# Daphnia magna Ras-related protein Rab-5C (APZ42_024197)

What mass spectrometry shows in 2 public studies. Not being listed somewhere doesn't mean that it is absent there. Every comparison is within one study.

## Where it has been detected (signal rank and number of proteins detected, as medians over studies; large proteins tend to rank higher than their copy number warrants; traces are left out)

• gut  #780 of 5000 (1 study)
• whole organism  #880 of 2300 (1 study)
• whole body  #1700 of 4400 (1 study)